NTPCR (Cancer-related nucleoside-triphosphatase homolog) in Bos taurus [Q1LZ78]

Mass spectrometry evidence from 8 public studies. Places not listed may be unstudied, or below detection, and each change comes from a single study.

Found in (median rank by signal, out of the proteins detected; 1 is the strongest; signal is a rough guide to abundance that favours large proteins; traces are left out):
- embryo	#910 of 1700 (1 study)
- 8-12 cell embryo	#1100 of 1600 (1 study)
- myoblasts	#2200 of 4800 (1 study)
- kidney	#2300 of 5200 (1 study)
- MDBK cells (Bos taurus with Caprine alphaherpesvirus 1)	#2200 of 3100 (1 study)
- anterior pituitary	#2600 of 3800 (1 study)
- arcuate nucleus	#2800 of 4300 (1 study)

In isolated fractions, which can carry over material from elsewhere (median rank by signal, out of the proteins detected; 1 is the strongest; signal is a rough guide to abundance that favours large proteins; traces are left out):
- lens cortex, insoluble fraction	#360 of 1200 (1 study)

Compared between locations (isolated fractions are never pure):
- outer cortex region 1 vs outer cortex region 2 — insoluble fraction of lens cortex fiber cells from bovine lenses — 1.7× higher (n=4)